moeA2 – Molybdopterin molybdenumtransferase in Pseudomonas aeruginosa

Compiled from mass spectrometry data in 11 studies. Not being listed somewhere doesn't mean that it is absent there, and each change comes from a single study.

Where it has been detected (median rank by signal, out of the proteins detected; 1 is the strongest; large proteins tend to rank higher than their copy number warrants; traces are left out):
  cultured cells (Pseudomonas aeruginosa with Pseudomonas phage WCHPA-P1)	rank 780 of 3400 (1 study)
  pellicle biofilm	rank 860 of 1800 (1 study)
  cultured cells (Pseudomonas aeruginosa with Pseudomonas phage phiKZ)	rank 1200 of 2700 (1 study)
  cultured cells	rank 1400 of 2800 (9 studies, middle half 1200 to 1500)
  intracellular in epithelial cells (Pseudomonas aeruginosa with Homo sapiens)	rank 2900 of 4200 (1 study)

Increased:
  Pseudomonas aeruginosa cultured in LB medium to early stationary phase | oxaborole-resistant mutant 11 vs wild type | 1.7× (n=4)
  Pseudomonas aeruginosa UCBPP-PA14 cells in MOPS minimal medium | nutrient-replete growth vs 48 h nitrogen starvation | 1.7× (n=4)